**VIT_13s0067g03800 – Cytochrome c oxidase subunit 6b-1 in Vitis vinifera**

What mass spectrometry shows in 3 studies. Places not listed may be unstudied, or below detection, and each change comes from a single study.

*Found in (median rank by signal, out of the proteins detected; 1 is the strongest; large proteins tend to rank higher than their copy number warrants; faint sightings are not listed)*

- leaf petiole — no. 190 of 3900 (1 study)
- leaf petiole (Vitis vinifera with Grapevine red blotch virus) — no. 300 of 4000 (1 study)
- berry skin (Vitis vinifera with Vitis labrusca) — no. 160 of 820 (1 study)
- young leaf — no. 480 of 2400 (1 study)
- leaf — no. 540 of 2900 (1 study)
- young leaf (Vitis vinifera with Grapevine red blotch virus) — no. 500 of 2400 (1 study)
- leaf (Vitis vinifera with Grapevine red blotch virus) — no. 640 of 3000 (1 study)
- berry skin (Vitis vinifera with Vitis berlandieri with Vitis riparia) — no. 390 of 1000 (1 study)
- berry skin — no. 430 of 1000 (1 study)
- berry mesocarp — no. 570 of 1400 (1 study)

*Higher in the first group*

- berry mesocarp of Niagara Rosada grapevine | post-veraison vs veraison | 1.9-fold (n=3)